Rattus norvegicus Dhx16, Pre-mRNA-splicing factor ATP-dependent RNA helicase DHX16

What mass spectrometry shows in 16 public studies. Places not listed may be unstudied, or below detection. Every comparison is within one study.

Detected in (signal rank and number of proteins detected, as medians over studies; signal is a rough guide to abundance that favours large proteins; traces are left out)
  heart primordium [#1900 of 7200 (1 study)]
  PC12 cells [#1500 of 3900 (1 study)]
  bone marrow mesenchymal stromal cells [#2300 of 7300 (1 study)]
  INS-1E cells [#2200 of 6300 (2 studies, 1500 to 2800)]
  testis [#2200 of 5600 (1 study)]
  primitive heart tube [#2500 of 7100 (1 study)]
  INS-1 cells [#2400 of 5000 (1 study)]
  R28 cells [#2200 of 4200 (1 study)]
  oligodendrocyte precursor cells [#2300 of 3400 (1 study)]
  lung [#3400 of 7600 (2 studies, 3000 to 3900)]
  kidney [#3600 of 6200 (2 studies, 3200 to 4100)]
  neurointermediate lobe of pituitary [#4000 of 7400 (2 studies, 3600 to 4500)]
  heart [#4000 of 6500 (2 studies, 3500 to 4400)]
  glomerulus [#4100 of 6200 (1 study)]
  cultured neuronal cells [#4300 of 6300 (1 study)]

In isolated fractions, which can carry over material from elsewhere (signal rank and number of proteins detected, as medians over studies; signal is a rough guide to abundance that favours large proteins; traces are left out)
  INS-1E cells, membranes [#1400 of 9300 (1 study)]
  INS-1E cells, nucleus [#1500 of 9300 (1 study)]

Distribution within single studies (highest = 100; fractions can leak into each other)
  fractions of INS-1E cells: nucleus 100, membranes 72, whole 30, cytoplasm 3

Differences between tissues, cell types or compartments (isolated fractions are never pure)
  cytoplasm vs total lysate [Rattus norvegicus INS-1E cells]: 12x lower (n=3)
  membrane fraction vs total lysate [Rattus norvegicus INS-1E cells]: 1.9x higher (n=3)
  nucleus vs total lysate [Rattus norvegicus INS-1E cells]: 3.1x higher (n=3)
  testis vs kidney [Rattus norvegicus]: 2x higher (n=4)